# Protein abundance in human Huh7 hepatocellular carcinoma cells (1 to 311 of 4354)

Huh7 is a widely used cell line derived from a human hepatocellular carcinoma that keeps many liver-like features. These cells served as the negative control in a study that overexpressed SIRT2, an NAD+-dependent deacetylase that removes acetyl groups from lysines on histones and many non-histone proteins. Whole-cell lysates were digested with trypsin and measured by label-free proteomics.

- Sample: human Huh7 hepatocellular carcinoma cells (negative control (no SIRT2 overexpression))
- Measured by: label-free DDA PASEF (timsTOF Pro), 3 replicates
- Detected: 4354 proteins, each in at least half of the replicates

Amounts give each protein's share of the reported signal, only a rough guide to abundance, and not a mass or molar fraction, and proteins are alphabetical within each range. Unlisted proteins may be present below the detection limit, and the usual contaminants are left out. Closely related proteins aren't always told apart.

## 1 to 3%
- ACTG1 – Actin, cytoplasmic 2
- H2BC13 – Histone H2B type 1-L
- H3-7 – Histone H3-7
- H4C1 – Histone H4
- HSPD1 – 60 kDa heat shock protein, mitochondrial
- KRT18 – Keratin, type I cytoskeletal 18

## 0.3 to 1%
- CANX – Calnexin
- EEF1A1 – Elongation factor 1-alpha 1
- ENO1 – Alpha-enolase
- GAPDH – Glyceraldehyde-3-phosphate dehydrogenase
- H2AC14 – Histone H2A type 1-J
- HNRNPA1 – Heterogeneous nuclear ribonucleoprotein A1
- HNRNPA2B1 – Heterogeneous nuclear ribonucleoproteins A2/B1
- HSP90AB1 – Heat shock protein HSP 90-beta
- HSP90B1 – Endoplasmin
- HSPA5 – Endoplasmic reticulum chaperone BiP
- HSPA8 – Heat shock cognate 71 kDa protein
- HSPA9 – Stress-70 protein, mitochondrial
- HSPE1 – 10 kDa heat shock protein, mitochondrial
- MDH2 – Malate dehydrogenase, mitochondrial
- NONO – Non-POU domain-containing octamer-binding protein
- NOP58 – Nucleolar protein 58
- NPM1 – Nucleophosmin
- PDIA3 – Protein disulfide-isomerase A3
- PHLDA1 – Pleckstrin homology-like domain family A member 1
- PPIA – Peptidyl-prolyl cis-trans isomerase A
- PPIB – Peptidyl-prolyl cis-trans isomerase B
- RPS27A – Ubiquitin-ribosomal protein eS31 fusion protein
- SLC25A5 – ADP/ATP translocase 2
- TUBA1B – Tubulin alpha-1B chain
- VIM – Vimentin

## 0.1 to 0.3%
- ACACA – Acetyl-CoA carboxylase 1
- ACLY – ATP-citrate synthase
- AHNAK – Neuroblast differentiation-associated protein AHNAK
- ALDH2 – Aldehyde dehydrogenase, mitochondrial
- ALDOA – Fructose-bisphosphate aldolase A
- ANXA2 – Annexin A2
- ATP1A1 – Sodium/potassium-transporting ATPase subunit alpha-1
- ATP2A2 – Sarcoplasmic/endoplasmic reticulum calcium ATPase 2
- ATP5F1A – ATP synthase F(1) complex subunit alpha, mitochondrial
- ATP5F1B – ATP synthase F(1) complex subunit beta, mitochondrial
- ATP5PO – ATP synthase peripheral stalk subunit OSCP, mitochondrial
- C1QBP – Complement component 1 Q subcomponent-binding protein, mitochondrial
- CALR – Calreticulin
- CAP1 – Adenylyl cyclase-associated protein 1
- CFL1 – Cofilin-1
- CLIP2 – CAP-Gly domain-containing linker protein 2
- COX4I1 – Cytochrome c oxidase subunit 4 isoform 1, mitochondrial
- COX5A – Cytochrome c oxidase subunit 5A, mitochondrial
- CPS1 – Carbamoyl-phosphate synthase [ammonia], mitochondrial
- CRYZ – Quinone oxidoreductase
- CS – Citrate synthase, mitochondrial
- CYB5B – Cytochrome b5 type B
- DDX17 – Probable ATP-dependent RNA helicase DDX17
- DDX21 – Nucleolar RNA helicase 2
- DHX9 – ATP-dependent RNA helicase A
- DLAT – Dihydrolipoyllysine-residue acetyltransferase component of pyruvate dehydrogenase complex, mitochondrial
- DNAJA1 – DnaJ homolog subfamily A member 1
- EEF1B2 – Elongation factor 1-beta
- EEF1G – Elongation factor 1-gamma
- ERP29 – Endoplasmic reticulum resident protein 29
- GANAB – Neutral alpha-glucosidase AB
- GOLGB1 – Golgin subfamily B member 1
- GOT2 – Aspartate aminotransferase, mitochondrial
- GSTP1 – Glutathione S-transferase P
- GTF2I – General transcription factor II-I
- H1-2 – Histone H1.2
- H3C1 – Histone H3.1
- HM13 – Signal peptide peptidase
- HNRNPA3 – Heterogeneous nuclear ribonucleoprotein A3
- HNRNPC – Heterogeneous nuclear ribonucleoproteins C1/C2
- HNRNPD – Heterogeneous nuclear ribonucleoprotein D0
- HNRNPDL – Heterogeneous nuclear ribonucleoprotein D-like
- HNRNPH1 – Heterogeneous nuclear ribonucleoprotein H
- HNRNPK – Heterogeneous nuclear ribonucleoprotein K
- HNRNPL – Heterogeneous nuclear ribonucleoprotein L
- HNRNPM – Heterogeneous nuclear ribonucleoprotein M
- HNRNPR – Heterogeneous nuclear ribonucleoprotein R
- HNRNPU – Heterogeneous nuclear ribonucleoprotein U
- HSD17B10 – 3-hydroxyacyl-CoA dehydrogenase type-2
- HSP90AA1 – Heat shock protein HSP 90-alpha
- HYOU1 – Hypoxia up-regulated protein 1
- ILF2 – Interleukin enhancer-binding factor 2
- ILF3 – Interleukin enhancer-binding factor 3
- IMMT – MICOS complex subunit MIC60
- KIF14 – Kinesin-like protein KIF14
- LDHA – L-lactate dehydrogenase A chain
- LGALS1 – Galectin-1
- LMNA – Prelamin-A/C
- LRRC59 – Leucine-rich repeat-containing protein 59
- MATR3 – Matrin-3
- MICU2 – Calcium uptake protein 2, mitochondrial
- MT-CO2 – Cytochrome c oxidase subunit 2
- MYH9 – Myosin-9
- NCL – Nucleolin
- NELFCD – Negative elongation factor C/D
- NME2 – Nucleoside diphosphate kinase B
- P4HB – Protein disulfide-isomerase
- PDIA4 – Protein disulfide-isomerase A4
- PDIA6 – Protein disulfide-isomerase A6
- PFN1 – Profilin-1
- PGAM1 – Phosphoglycerate mutase 1
- PGK1 – Phosphoglycerate kinase 1
- PHB1 – Prohibitin 1
- PHB2 – Prohibitin-2
- PKM – Pyruvate kinase PKM
- PPT1 – Palmitoyl-protein thioesterase 1
- PRDX1 – Peroxiredoxin-1
- PRDX3 – Thioredoxin-dependent peroxide reductase, mitochondrial
- PRDX5 – Peroxiredoxin-5, mitochondrial
- PTBP1 – Polypyrimidine tract-binding protein 1
- RAB11B – Ras-related protein Rab-11B
- RAB1A – Ras-related protein Rab-1A
- RAB6A – Ras-related protein Rab-6A
- RAN – GTP-binding nuclear protein Ran
- RBMX – RNA-binding motif protein, X chromosome
- ROMO1 – Reactive oxygen species modulator 1
- RPL11 – Large ribosomal subunit protein uL5
- RPL12 – Large ribosomal subunit protein uL11
- RPL13 – Large ribosomal subunit protein eL13
- RPL13A – Large ribosomal subunit protein uL13
- RPL14 – Large ribosomal subunit protein eL14
- RPL18 – Large ribosomal subunit protein eL18
- RPL19 – Large ribosomal subunit protein eL19
- RPL22 – Large ribosomal subunit protein eL22
- RPL23 – Large ribosomal subunit protein uL14
- RPL24 – Large ribosomal subunit protein eL24
- RPL27A – Large ribosomal subunit protein uL15
- RPL3 – Large ribosomal subunit protein uL3
- RPL30 – Large ribosomal subunit protein eL30
- RPL32 – Large ribosomal subunit protein eL32
- RPL4 – Large ribosomal subunit protein uL4
- RPL6 – Large ribosomal subunit protein eL6
- RPL7A – Large ribosomal subunit protein eL8
- RPLP0 – Large ribosomal subunit protein uL10
- RPN2 – Dolichyl-diphosphooligosaccharide--protein glycosyltransferase subunit 2
- RPS12 – Small ribosomal subunit protein eS12
- RPS16 – Small ribosomal subunit protein uS9
- RPS3 – Small ribosomal subunit protein uS3
- RPS6 – Small ribosomal subunit protein eS6
- RPS8 – Small ribosomal subunit protein eS8
- RPSA – Small ribosomal subunit protein uS2
- RTN4 – Reticulon-4
- S100A10 – Protein S100-A10
- SERPINA1 – Alpha-1-antitrypsin
- SFPQ – Splicing factor, proline- and glutamine-rich
- SLC25A3 – Solute carrier family 25 member 3
- SLC25A6 – ADP/ATP translocase 3
- SLC2A3 – Solute carrier family 2, facilitated glucose transporter member 3
- SLC3A2 – Amino acid transporter heavy chain SLC3A2
- SMARCAD1 – SWI/SNF-related matrix-associated actin-dependent regulator of chromatin subfamily A containing DEAD/H box 1
- SOD2 – Superoxide dismutase [Mn], mitochondrial
- SRBD1 – S1 RNA-binding domain-containing protein 1
- SSR1 – Translocon-associated protein subunit alpha
- SSR4 – Translocon-associated protein subunit delta
- TGOLN2 – Trans-Golgi network integral membrane protein 2
- TPI1 – Triosephosphate isomerase
- TSG101 – Tumor susceptibility gene 101 protein
- TUBB – Tubulin beta chain
- TUBB4B – Tubulin beta-4B chain
- TUFM – Elongation factor Tu, mitochondrial
- VDAC1 – Non-selective voltage-gated ion channel VDAC1
- VDAC2 – Non-selective voltage-gated ion channel VDAC2
- XPO1 – Exportin-1
- XRCC4 – DNA repair protein XRCC4
- XRCC5 – X-ray repair cross-complementing protein 5
- XRCC6 – X-ray repair cross-complementing protein 6
- YWHAZ – 14-3-3 protein zeta/delta
- ZBTB8OS – Protein archease
- ZMPSTE24 – CAAX prenyl protease 1 homolog

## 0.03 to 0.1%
- ABCD3 – ATP-binding cassette sub-family D member 3
- ACADM – Medium-chain specific acyl-CoA dehydrogenase, mitochondrial
- ACAT1 – Acetyl-CoA acetyltransferase, mitochondrial
- ACIN1 – Apoptotic chromatin condensation inducer in the nucleus
- AGR2 – Anterior gradient protein 2 homolog
- AIFM1 – Apoptosis-inducing factor 1, mitochondrial
- ALDH18A1 – Delta-1-pyrroline-5-carboxylate synthase
- ARF4 – ADP-ribosylation factor 4
- ASPH – Aspartyl/asparaginyl beta-hydroxylase
- ATP1B1 – Sodium/potassium-transporting ATPase subunit beta-1
- ATP5F1C – ATP synthase F(1) complex subunit gamma, mitochondrial
- ATP5F1D – ATP synthase F(1) complex subunit delta, mitochondrial
- ATP5MG – ATP synthase F(0) complex subunit g, mitochondrial
- ATP5PB – ATP synthase peripheral stalk subunit b, mitochondrial
- ATP5PD – ATP synthase peripheral stalk subunit d, mitochondrial
- CACYBP – Calcyclin-binding protein
- CALM3 – Calmodulin-3
- CKAP4 – Cytoskeleton-associated protein 4
- CKB – Creatine kinase B-type
- CLIC1 – Chloride intracellular channel protein 1
- CLTC – Clathrin heavy chain 1
- COX7A2 – Cytochrome c oxidase subunit 7A2, mitochondrial
- CYB5R3 – NADH-cytochrome b5 reductase 3
- DDOST – Dolichyl-diphosphooligosaccharide--protein glycosyltransferase 48 kDa subunit
- DDX39B – Spliceosome RNA helicase DDX39B
- DHX15 – ATP-dependent RNA helicase DHX15
- DLD – Dihydrolipoyl dehydrogenase, mitochondrial
- DNAJB11 – DnaJ homolog subfamily B member 11
- DYNLL1 – Dynein light chain 1, cytoplasmic
- ECHS1 – Enoyl-CoA hydratase, mitochondrial
- EEF1D – Elongation factor 1-delta
- EEF2 – Elongation factor 2
- EIF4A1 – Eukaryotic initiation factor 4A-I
- ERH – Enhancer of rudimentary homolog
- ETFA – Electron transfer flavoprotein subunit alpha, mitochondrial
- ETFB – Electron transfer flavoprotein subunit beta
- EXOC2 – Exocyst complex component 2
- FBL – rRNA 2'-O-methyltransferase fibrillarin
- FKBP2 – Peptidyl-prolyl cis-trans isomerase FKBP2
- FN1 – Fibronectin
- GCSH – Glycine cleavage system H protein, mitochondrial
- GLUD1 – Glutamate dehydrogenase 1, mitochondrial
- GNAI2 – Guanine nucleotide-binding protein G(i) subunit alpha-2
- GNB1 – Guanine nucleotide-binding protein G(I)/G(S)/G(T) subunit beta-1
- GRIA1 – Glutamate receptor 1
- GSR – Glutathione reductase, mitochondrial
- H1-5 – Histone H1.5
- HADHA – Trifunctional enzyme subunit alpha, mitochondrial
- HADHB – Trifunctional enzyme subunit beta, mitochondrial
- HNRNPAB – Heterogeneous nuclear ribonucleoprotein A/B
- HSD17B11 – Estradiol 17-beta-dehydrogenase 11
- HSPA1B – Heat shock 70 kDa protein 1B
- HSPB1 – Heat shock protein beta-1
- IDH2 – Isocitrate dehydrogenase [NADP], mitochondrial
- ITGA2 – Integrin alpha-2
- KHDRBS1 – KH domain-containing, RNA-binding, signal transduction-associated protein 1
- LMAN2 – Vesicular integral-membrane protein VIP36
- LRPPRC – Leucine-rich PPR motif-containing protein, mitochondrial
- MACROH2A1 – Core histone macro-H2A.1
- MAGEA4 – Melanoma-associated antigen 4
- MIF – Macrophage migration inhibitory factor
- NDUFA4 – Cytochrome c oxidase subunit NDUFA4
- OAT – Ornithine aminotransferase, mitochondrial
- PCBP1 – Poly(rC)-binding protein 1
- PCBP2 – Poly(rC)-binding protein 2
- PDIA5 – Protein disulfide-isomerase A5
- PLS3 – Plastin-3
- PON2 – Serum paraoxonase/arylesterase 2
- PRPF19 – Pre-mRNA-processing factor 19
- PYCR1 – Pyrroline-5-carboxylate reductase 1, mitochondrial
- RAB5C – Ras-related protein Rab-5C
- RACK1 – Small ribosomal subunit protein RACK1
- RARS1 – Arginine--tRNA ligase, cytoplasmic
- RDX – Radixin
- RNF114 – E3 ubiquitin-protein ligase RNF114
- RPL10 – Large ribosomal subunit protein uL16
- RPL10A – Large ribosomal subunit protein uL1
- RPL15 – Large ribosomal subunit protein eL15
- RPL17 – Large ribosomal subunit protein uL22
- RPL18A – Large ribosomal subunit protein eL20
- RPL23A – Large ribosomal subunit protein uL23
- RPL27 – Large ribosomal subunit protein eL27
- RPL31 – Large ribosomal subunit protein eL31
- RPL36 – Large ribosomal subunit protein eL36
- RPL37A – Large ribosomal subunit protein eL43
- RPL5 – Large ribosomal subunit protein uL18
- RPL7 – Large ribosomal subunit protein uL30
- RPL8 – Large ribosomal subunit protein uL2
- RPL9 – Large ribosomal subunit protein uL6
- RPLP1 – Large ribosomal subunit protein P1
- RPN1 – Dolichyl-diphosphooligosaccharide--protein glycosyltransferase subunit 1
- RPS11 – Small ribosomal subunit protein uS17
- RPS13 – Small ribosomal subunit protein uS15
- RPS14 – Small ribosomal subunit protein uS11
- RPS15 – Small ribosomal subunit protein uS19
- RPS17 – Small ribosomal subunit protein eS17
- RPS18 – Small ribosomal subunit protein uS13
- RPS2 – Small ribosomal subunit protein uS5
- RPS20 – Small ribosomal subunit protein uS10
- RPS27 – Small ribosomal subunit protein eS27
- RPS3A – Small ribosomal subunit protein eS1
- RPS4X – Small ribosomal subunit protein eS4, X isoform
- RPS5 – Small ribosomal subunit protein uS7
- RPS7 – Small ribosomal subunit protein eS7
- RPS9 – Small ribosomal subunit protein uS4
- RSL1D1 – Ribosomal L1 domain-containing protein 1
- RTN3 – Reticulon-3
- SHMT2 – Serine hydroxymethyltransferase, mitochondrial
- SNRPD3 – Small nuclear ribonucleoprotein Sm D3
- SNRPE – Small nuclear ribonucleoprotein E
- SNRPG – Small nuclear ribonucleoprotein G
- SNU13 – NHP2-like protein 1
- SOD1 – Superoxide dismutase [Cu-Zn]
- SQOR – Sulfide:quinone oxidoreductase, mitochondrial
- SRSF1 – Serine/arginine-rich splicing factor 1
- SRSF6 – Serine/arginine-rich splicing factor 6
- SRSF7 – Serine/arginine-rich splicing factor 7
- STOML2 – Stomatin-like protein 2, mitochondrial
- SUCLG1 – Succinate--CoA ligase [ADP/GDP-forming] subunit alpha, mitochondrial
- SYNCRIP – Heterogeneous nuclear ribonucleoprotein Q
- SYNE1 – Nesprin-1
- SYNE2 – Nesprin-2
- TKT – Transketolase
- TMED10 – Transmembrane emp24 domain-containing protein 10
- TMED9 – Transmembrane emp24 domain-containing protein 9
- TMEM109 – Voltage-gated monoatomic cation channel TMEM109
- TMEM205 – Transmembrane protein 205
- TMEM63A – Mechanosensitive cation channel TMEM63A
- TOMM22 – Mitochondrial import receptor subunit TOM22 homolog
- TOMM40 – Mitochondrial import receptor subunit TOM40 homolog
- TRAP1 – Heat shock protein 75 kDa, mitochondrial
- TRPM4 – Transient receptor potential cation channel subfamily M member 4
- TUBA1C – Tubulin alpha-1C chain
- TUBAL3 – Tubulin alpha chain-like 3
- TXN – Thioredoxin
- UBE2V1 – Ubiquitin-conjugating enzyme E2 variant 1
- VAPA – Vesicle-associated membrane protein-associated protein A
- VCP – Transitional endoplasmic reticulum ATPase
- VDAC3 – Non-selective voltage-gated ion channel VDAC3
- YWHAB – 14-3-3 protein beta/alpha
- YWHAE – 14-3-3 protein epsilon

The most abundant proteins are cytoplasmic actin, core histones, chaperones such as HSP60, BiP and HSP90, and the epithelial keratin 18, which suits a hepatocyte-derived carcinoma line. The liver urea-cycle enzyme carbamoyl-phosphate synthase 1 ranks among the abundant proteins, reflecting the line's hepatic origin. Glutathione S-transferase P and vimentin also rank highly, as is common in cultured hepatoma cells. Values are each protein's share of the total measured intensity, not absolute amounts.